**SLC28A3 (Solute carrier family 28 member 3), Homo sapiens [Q9HAS3]**

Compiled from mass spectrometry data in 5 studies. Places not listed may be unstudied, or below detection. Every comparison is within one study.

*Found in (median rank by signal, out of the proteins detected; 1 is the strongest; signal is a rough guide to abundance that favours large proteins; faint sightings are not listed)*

iPSC-derived cardioids [#3100 of 4600 (1 study)]
head and neck squamous cell carcinoma tumor [#6100 of 9200 (1 study)]

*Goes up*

CAF-induced MDSC vs immature dendritic cells — monocyte-derived myeloid cells from healthy human blood donors — quantified only in CAF-induced MDSC (n=3)
ZNF217 knockout vs wild type — human RC-K8 lymphoma cell clones — 2.9× (n=4)

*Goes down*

gefitinib-resistant HCC827/GR vs parental HCC827 — human HCC827 lung adenocarcinoma cells — quantified only in HCC827 parental (n=3)